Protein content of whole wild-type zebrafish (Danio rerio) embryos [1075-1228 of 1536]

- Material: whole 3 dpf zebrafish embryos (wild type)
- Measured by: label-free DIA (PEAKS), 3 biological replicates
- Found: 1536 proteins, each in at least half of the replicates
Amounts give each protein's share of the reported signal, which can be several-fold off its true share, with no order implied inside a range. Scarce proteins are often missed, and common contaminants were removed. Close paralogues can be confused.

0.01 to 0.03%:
- a2ml2 Alpha-2-macroglobulin-like 2
- aclya ATP-citrate synthase
- acsl3b long-chain-fatty-acid--CoA ligase
- actn1 Alpha-actinin-1 isoform X2
- adka Adenosine kinase
- aip peptidylprolyl isomerase
- aldh1a2 Retinal dehydrogenase 2
- aldh1l1 10-formyltetrahydrofolate dehydrogenase
- arhgdig Rho GDP dissociation inhibitor (GDI) gamma
- arpc4 Actin-related protein 2/3 complex subunit 4
- arpc5a Actin-related protein 2/3 complex subunit 5
- atp1b3b Sodium/potassium-transporting ATPase subunit beta
- brd3a Bromodomain-containing protein 3a isoform X5
- c3b.2 Complement component c3b, tandem duplicate 2
- ca2 Carbonic anhydrase
- cacna2d1a Voltage-dependent calcium channel subunit alpha-2/delta-1a isoform X2
- capn2l Calpain-2 catalytic subunit
- cd81a Tetraspanin
- ciapin1 Anamorsin
- cluha Clustered mitochondria protein homolog
- cnpy2 Canopy 2
- col11a2 Collagen alpha-2(XI) chain isoform X4
- col17a1a Collagen alpha-1(XVII) chain
- col6a4a Collagen alpha-6(VI) chain
- col7a1 Collagen alpha-1(VII) chain isoform X2
- cox5ab Cytochrome c oxidase subunit 5A, mitochondrial
- crp2 Pentraxin family member
- cstf2 Cleavage stimulation factor subunit 2
- ctnnb1 Catenin beta-1
- ctnnd1 Catenin delta-1 isoform X1
- ctps1a CTP synthase
- ctsd Cathepsin D
- dbnlb Drebrin-like b isoform X5
- dnah10 Dynein axonemal heavy chain 10
- eif4a3 RNA helicase
- erp44 Endoplasmic reticulum protein 44
- etfdh Electron transfer flavoprotein-ubiquinone oxidoreductase
- evpla Envoplakin a
- ezrb Ezrin
- fkbp4 peptidylprolyl isomerase
- fmoda Fibromodulin
- foxk2a Forkhead box protein K2
- gale UDP-glucose 4-epimerase
- gmppaa Mannose-1-phosphate guanyltransferase alpha-A
- gna11b Guanine nucleotide-binding protein subunit alpha
- gpd1c Glycerol-3-phosphate dehydrogenase
- hcfc1a Host cell factor 1
- hmgcl hydroxymethylglutaryl-CoA lyase
- idh3b Isocitrate dehydrogenase
- impdh2 Inosine-5'-monophosphate dehydrogenase
- iqgap1 IQGAP1 protein
- itgb1b Integrin beta
- itgb4 Integrin beta
- ldb3a LIM domain-binding protein 3a isoform 2
- LOC100332358 Counting factor associated protein D-like
- LOC110440055 leucine--tRNA ligase
- mcu Calcium uniporter protein
- mrpl12 Large ribosomal subunit protein bL12m
- naa15a N-alpha-acetyltransferase 15, NatA auxiliary subunit a
- nbeaa Neurobeachin
- ndufa8 NADH dehydrogenase [ubiquinone] 1 alpha subcomplex subunit 8
- ndufs8a NADH dehydrogenase [ubiquinone] iron-sulfur protein 8, mitochondrial
- nedd8l Ubiquitin-like protein NEDD8
- nomo BOS complex subunit NOMO1
- npm2b Nucleoplasmin
- nrd1a Nardilysin
- nudc Nuclear migration protein nudC
- opn1mw1 Rhodopsin
- oxct1a Succinyl-CoA:3-ketoacid-coenzyme A transferase
- phb2a Prohibitin
- ppp2cb Serine/threonine-protein phosphatase
- ppp2r1ba Protein phosphatase 2, regulatory subunit A, beta a
- ppp2r2ab Serine/threonine-protein phosphatase 2A 55 kDa regulatory subunit B
- prx Periaxin
- psmd14 26S proteasome non-ATPase regulatory subunit 14
- pygb Alpha-1,4 glucan phosphorylase
- rangap1a Ran GTPase-activating protein 1
- rplp1 Large ribosomal subunit protein P1
- sec31b Protein transport protein Sec31A
- si:ch211-207e19.2 NLR family CARD domain-containing protein 3
- si:ch211-288g17.3 Chromosomal protein D1
- si:dkey-250d21.1 Uncharacterized protein si:dkey-250d21.1 isoform X2
- smc1a Structural maintenance of chromosomes protein
- snap91b Clathrin coat assembly protein AP180
- sncga Gamma1b-synuclein
- srp72 Signal recognition particle subunit SRP72
- srsf6a Serine and arginine rich splicing factor 6a isoform X1
- ssr4 Translocon-associated protein subunit delta
- ssuh2rs1 Protein SSUH2 homolog isoform X1
- stoml2 Stomatin-like protein 2, mitochondrial
- taldo1 Transaldolase
- tial1 Nucleolysin TIAR
- tle3b Transducin-like enhancer protein 3-B isoform X12
- tubb1 Tubulin beta chain
- txna Thioredoxin
- ubap2a Ubiquitin-associated protein 2a isoform X1
- uchl3 Ubiquitin carboxyl-terminal hydrolase
- usp7 Ubiquitin carboxyl-terminal hydrolase 7
- vcanb Versican core protein
- vps35 Vacuolar protein sorting-associated protein 35
- vsnl1b Visinin-like 1b
- ywhae2 14-3-3 protein epsilon
- zgc:110216 Histone H1
- zgc:123103 Zgc:123103

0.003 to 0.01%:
- aldh1l2 10-formyltetrahydrofolate dehydrogenase
- anxa3a Annexin
- ap1b1 AP complex subunit beta
- bcam Basal cell adhesion molecule isoform 2 precursor
- chchd2 Chchd2l protein
- dhx15 ATP-dependent RNA helicase DHX15
- dmd Dystrophin
- dnase1l4.1 Deoxyribonuclease
- dnm1a dynamin GTPase
- dpysl5a Collapsin response mediator protein 5.1
- eif2s2 Eukaryotic translation initiation factor 2 subunit 2
- fgb Fibrinogen beta chain
- gpm6ab Neuronal membrane glycoprotein M6-a
- gstm.2 glutathione transferase
- gys1 Glycogen [starch] synthase
- hck Tyrosine-protein kinase
- hnrnpr Heterogeneous nuclear ribonucleoprotein R
- hnrnpul1 Heterogeneous nuclear ribonucleoprotein U-like 1
- igf2bp2b Uncharacterized protein isoform X2
- im:7150988 Golgi-associated plant pathogenesis-related protein 1
- itgav Integrin alpha V
- LOC137489455 Protein NLRC3-like
- mccc2 Methylcrotonoyl-CoA carboxylase beta chain, mitochondrial
- mogs Mannosyl-oligosaccharide glucosidase
- mtch2 Mitochondrial carrier homolog 2 isoform X1
- myh7l Myosin-7
- nrap Nebulin-related-anchoring protein isoform X1
- pabpc1l Polyadenylate-binding protein
- pgm2 Phosphoglucomutase-2
- pgrmc2 Membrane-associated progesterone receptor component 2
- pitrm1 Presequence protease, mitochondrial
- ppp2r2bb Serine/threonine-protein phosphatase 2A 55 kDa regulatory subunit B
- prmt5 Protein arginine N-methyltransferase 5
- prpf8 Pre-mRNA-processing-splicing factor 8
- psma5 Proteasome subunit alpha type
- pter N-acetyltaurine hydrolase
- puf60a LOC562370 protein
- rab1ba ZRAB1B, member RAS oncogene family a
- rcvrn2 Recoverin
- rrm1 Ribonucleoside-diphosphate reductase
- serpinh1a Serpin H1
- sf3a1 Splicing factor 3A subunit 1
- si:ch211-226h8.14 Uncharacterized protein LOC795554 precursor
- smarca5 SWI/SNF related, matrix associated, actin dependent regulator of chromatin, subfamily a, member 5
- tnni4b.2 Troponin 1
- tpp2 Tripeptidyl-peptidase 2
- tuba8l3 Tubulin alpha chain
- uggt1 UDP-glucose ceramide glucosyltransferase-like 1
- xirp2a Xin actin-binding repeat-containing 2a
- zgc:86896 Actin-related protein 2/3 complex subunit